**LOC100294508 Dyslexia susceptibility 2-like in Rattus norvegicus**

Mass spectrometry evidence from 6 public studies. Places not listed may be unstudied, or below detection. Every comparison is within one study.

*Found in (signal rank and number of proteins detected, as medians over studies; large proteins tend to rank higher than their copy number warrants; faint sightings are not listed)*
- R28 cells [no. 940 of 4200 (1 study)]
- cardiomyocytes [no. 3000 of 5500 (1 study)]
- neurointermediate lobe of pituitary [no. 3600 of 7400 (2 studies, 3200 to 3900)]
- heart [no. 3700 of 6700 (1 study)]

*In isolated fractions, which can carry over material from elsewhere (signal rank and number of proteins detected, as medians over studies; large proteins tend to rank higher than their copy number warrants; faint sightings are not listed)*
- L6 myoblasts, membranes [no. 1600 of 6200 (1 study)]